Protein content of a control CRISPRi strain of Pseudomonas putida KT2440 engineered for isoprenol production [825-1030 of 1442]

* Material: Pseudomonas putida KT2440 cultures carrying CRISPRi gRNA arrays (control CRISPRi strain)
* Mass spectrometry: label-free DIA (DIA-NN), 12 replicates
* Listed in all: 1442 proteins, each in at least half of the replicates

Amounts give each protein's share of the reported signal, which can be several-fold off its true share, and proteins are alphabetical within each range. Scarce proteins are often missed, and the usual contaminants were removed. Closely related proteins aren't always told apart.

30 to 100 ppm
* acnA-I (Aconitate hydratase)
* agmR (Glycerol metabolism activator)
* algR (Positive alginate biosynthesis regulatory protein)
* allE (S-ureidoglycine aminohydrolase)
* aotP (Arginine/ornithine transport ATP-binding protein AotP)
* apaG (Protein ApaG)
* apeB (Probable M18 family aminopeptidase 2)
* apt (Adenine phosphoribosyltransferase)
* argE (Acetylornithine deacetylase)
* astA-II (Arginine N-succinyltransferase, subunit alpha)
* betA (Oxygen-dependent choline dehydrogenase)
* betB (Betaine aldehyde dehydrogenase)
* bfr-I (Bacterioferritin)
* bktB (Beta-ketothiolase BktB)
* ccoO-II (Cytochrome c oxidase subunit, cbb3-type)
* cheY (Response regulator for chemotactic signal transduction)
* cpoB (Cell division coordinator CpoB)
* csrA (Translational regulator CsrA)
* cusA (Probable copper efflux transporter, CzcA family)
* cysA (Sulfate/thiosulfate import ATP-binding protein CysA)
* cysE (serine O-acetyltransferase)
* cysM (Cysteine synthase)
* dnaEA (DNA polymerase III subunit alpha)
* dnaX (DNA polymerase III subunit gamma/tau)
* dppA-IV (Periplasmic dipeptide transport protein)
* dusA (tRNA-dihydrouridine(20/20a) synthase)
* emrA (Multidrug efflux transport system-membrane fusion protein)
* fabZ (3-hydroxyacyl-[acyl-carrier-protein] dehydratase FabZ)
* fadE (Acyl-coenzyme A dehydrogenase)
* flgL (Flagellar hook-associated protein FlgL)
* flhF (Flagellar biosynthesis protein FlhF)
* fliN (Flagellar motor switch protein FliN)
* folP (Dihydropteroate synthase)
* frmA (alcohol dehydrogenase)
* fruA (protein-N(pi)-phosphohistidine--D-fructose phosphotransferase)
* gatC (Aspartyl/glutamyl-tRNA(Asn/Gln) amidotransferase subunit C)
* gcvH1 (Glycine cleavage system H protein 1)
* gltL (Glutamate / aspartate ABC transporter-ATP binding subunit)
* gtsC (Mannose/glucose ABC transporter, permease protein)
* hflD (High frequency lysogenization protein HflD homolog)
* hinT (Aminoacyl-adenylate hydrolase/purine nucleoside phosphoramidase)
* hisH (Imidazole glycerol phosphate synthase subunit HisH)
* hisI (Phosphoribosyl-AMP cyclohydrolase)
* hprA (Glycerate dehydrogenase)
* ilvA-II (L-threonine dehydratase)
* ispA (Farnesyl diphosphate synthase)
* kdsB (3-deoxy-manno-octulosonate cytidylyltransferase)
* kdsD (Arabinose 5-phosphate isomerase)
* kgtP (Alpha-ketoglutarate permease)
* livG (Branched chain amino acid transporter-ATP binding subunit)
* mcpS (Methyl-accepting chemotaxis protein McpS)
* metN1 (Methionine import ATP-binding protein MetN 1)
* metXS (Homoserine O-succinyltransferase)
* minE (Cell division topological specificity factor)
* mlaD (Phospholipid ABC transporter binding protein)
* mlaE (Intermembrane phospholipid transport system permease protein MlaE)
* mnmA (tRNA-specific 2-thiouridylase MnmA)
* moaB-I (Molybdenum cofactor biosynthesis protein B)
* mscL (Large-conductance mechanosensitive channel)
* msrC (Free methionine-(R)-sulfoxide reductase)
* nadB (L-aspartate oxidase)
* nadC (nicotinate-nucleotide diphosphorylase (carboxylating))
* nudE (ADP-sugar pyrophosphorylase)
* nudF (ADP-ribose pyrophosphatase)
* osmC (Stress-induced peroxiredoxin, lipoyl-dependent peroxidase)
* panC (Pantothenate synthetase)
* parE (DNA topoisomerase 4 subunit B)
* paxB (Toxin secretion ATP-binding protein)
* pcaR (Transcription regulatory protein (Pca regulon))
* pdxB (Erythronate-4-phosphate dehydrogenase)
* pdxJ (Pyridoxine 5'-phosphate synthase)
* petB (Cytochrome b)
* pilH (Protein PilH)
* PP_0088 (Alkanal monooxygenase)
* PP_0111 (Electron transport protein SCO1/SenC)
* PP_0122 (DUF2782 domain-containing protein)
* PP_0139 (Lipoprotein)
* PP_0181 (TIGR02647 family protein)
* PP_0370 (Acyl-CoA dehydrogenase family protein)
* PP_0591 (Adenine deaminase)
* PP_0640 (ATPase AAA-type core domain-containing protein)
* PP_0657 (Amino acid ABC transporter, periplasmic amino acid-binding protein)
* PP_0658 (Homocysteine S-methyltransferase family protein)
* PP_0693 (Chromosome partitioning protein ParA)
* PP_0777 (Glutathione peroxidase)
* PP_0852 (Transcriptional regulator, Cro/CI family)
* PP_0925 (Acyl-CoA dehydrogenase)
* PP_0939 (Carbon-nitrogen hydrolase family protein)
* PP_0949 (Nucleotide-binding protein PP_0949)
* PP_0982 (Lipopolysaccharide export system permease protein LptF)
* PP_1060 (Glutamate synthase, large subunit)
* PP_1134 (FAD-dependent protein C-terminal domain-containing protein)
* PP_1358 (Heme iron utilization protein)
* PP_1372 (AAA+ ATPase domain-containing protein)
* PP_1389 (Oxaloacetate decarboxylase)
* PP_1392 (NAD-binding protein)
* PP_1459 (CBS domain protein)
* PP_1494 (diguanylate cyclase)
* PP_1510 (Carboxyvinyl-carboxyphosphonate phosphorylmutase)
* PP_1663 (Dehydrogenase)
* PP_1666 (DUF2066 domain-containing protein)
* PP_1720 (Alcohol dehydrogenase, zinc-containing)
* PP_1721 (Phosphoserine phosphatase)
* PP_1987 (Methlytransferase, UbiE/COQ5 family)
* PP_2059 (UPF0337 protein PP_2059)
* PP_2129 (MOSC domain-containing protein)
* PP_2144 (Transcriptional regulator, TetR family)
* PP_2161 (Chromosome partitioning protein ParA)
* PP_2182 (ProQ/FinO domain-containing protein)
* PP_2215 (Acetyl-CoA acetyltransferase)
* PP_2238 (Metallopeptidase)
* PP_2277 (Uncharacterized protein)
* PP_2298 (DNA repair ATPase)
* PP_2310 (Methyl-accepting chemotaxis transducer)
* PP_2331 (Inactive transglutaminase fused to 7 transmembrane helices)
* PP_2422 (Carboxymuconolactone decarboxylase-like domain-containing protein)
* PP_2449 (SPOR domain-containing protein)
* PP_2550 (Probable transcriptional regulatory protein PP_2550)
* PP_2666 (Rhodanese domain-containing protein)
* PP_2668 (ABC efflux transporter, ATP-binding protein)
* PP_2673 (Pentapeptide repeat family protein)
* PP_2792 (DUF6285 domain-containing protein)
* PP_2793 (Acyl-CoA dehydrogenase family protein)
* PP_2932 (Amidase family protein)
* PP_3107 (DUF1795 domain-containing protein)
* PP_3157 (histidinol-phosphatase)
* PP_3431 (D-lactate dehydratase)
* PP_3547 (NAD(P)-binding oxidoreductase with NAD(P)-binding Rossmann-fold domain)
* PP_3649 (Transcriptional regulator, GntR family)
* PP_3680 (OLD protein-like TOPRIM domain-containing protein)
* PP_3707 (DUF6602 domain-containing protein)
* PP_3761 (histidine kinase)
* PP_3768 (Shikimate 5-dehydrogenase)
* PP_3901 (DUF1654 domain-containing protein)
* PP_3924 (SCP2 domain-containing protein)
* PP_4198 (OmpA family protein)
* PP_4260 (FixH family protein)
* PP_4268 (Nucleoid-associated protein PP_4268)
* PP_4277 (Transcriptional regulator, GntR family)
* PP_4283 (Transcriptional regulator, GntR family)
* PP_4342 (Flagellar synthesis regulator, putative ATPase)
* PP_4393 (Chemotaxis protein)
* PP_4515 (Transcriptional regulator, MarR family)
* PP_4570 (Aspartyl/asparaginy/proline hydroxylase domain-containing protein)
* PP_4633 (SMc04008-like domain-containing protein)
* PP_4720 (RNA binding protein)
* PP_4856 (Bacterioferritin)
* PP_4931 (FAD dependent oxidoreductase domain-containing protein)
* PP_4937 (Toluene tolerance protein)
* PP_4950 (Metalloprotease TldD/E C-terminal domain-containing protein)
* PP_5057 (Peptidase, M23/M37 family)
* PP_5147 (Hydrolase, haloacid dehalogenase-like family)
* PP_5232 (Transcriptional regulator SutA RNAP-binding domain-containing protein)
* PP_5279 ((S)-ureidoglycine aminohydrolase cupin domain-containing protein)
* PP_5322 (Metal ion transporter)
* PP_5353 (Tim44-like domain-containing protein)
* PP_5488 (Uncharacterized protein)
* PP_5576 (Uncharacterized protein)
* prfA (Peptide chain release factor 1)
* prmA (Ribosomal protein L11 methyltransferase)
* prmB (Ribosomal protein uL3 glutamine methyltransferase)
* proC (Pyrroline-5-carboxylate reductase)
* prpF (Aconitate isomerase)
* pta (Phosphate acetyltransferase)
* pucL (2-oxo-4-hydroxy-4-carboxy-5-ureidoimidazoline decarboxylase)
* pucM (5-hydroxyisourate hydrolase)
* puuE (Allantoinase)
* recN (DNA repair protein RecN)
* regA (Photosynthetic apparatus regulatory protein RegA)
* rhlB (ATP-dependent RNA helicase RhlB)
* rhlE-I (ATP-dependent RNA helicase)
* ribA (GTP cyclohydrolase-2)
* rlmB (23S rRNA (guanosine-2'-O-)-methyltransferase RlmB)
* rluC (Pseudouridine synthase)
* rmd (Oxidoreductase Rmd)
* rnd (Ribonuclease D)
* rseP (Zinc metalloprotease)
* rsgA (Small ribosomal subunit biogenesis GTPase RsgA)
* rsmG (Ribosomal RNA small subunit methyltransferase G)
* sad-I (NAD+-dependent succinate semialdehyde dehydrogenase)
* sdhE (FAD assembly factor SdhE)
* smpB (SsrA-binding protein)
* sohB (Inner membrane peptidase)
* sspA (Stringent starvation protein A)
* syrB (Syringomycin biosynthesis enzyme 2)
* tal (Transaldolase)
* thiE (Thiamine-phosphate synthase)
* thiI (tRNA sulfurtransferase)
* tolQ (Tol-Pal system protein TolQ)
* trmA (tRNA/tmRNA (uracil-C(5))-methyltransferase)
* trmB (tRNA (guanine-N(7)-)-methyltransferase)
* trmJ (tRNA (cytidine/uridine-2'-O-)-methyltransferase TrmJ)
* trxC (Thioredoxin 2)
* ubiB (Probable protein kinase UbiB)
* xdhB (Xanthine dehydrogenase subunit XdhB)
* yadG (ABC transporter-ATP binding subunit)
* ybgI (Metal-binding hydrolase-oxidase enzyme)
* yciK (Oxidoreductase)
* yciO (Maturation enzyme)
* ydiJ (D-2-hydroxyglutarate dehydrogenase)
* yfiH (Purine nucleoside phosphorylase)
* yghU (GSH-dependent disulfide bond oxidoreductase)
* yhiI (Translation-related protein)
* yihS (Aldose-ketose isomerase)
* yqeF (Acetyl-CoA acetyltransferase)
* yrpB (Propionate 3-nitronate monooxygenase)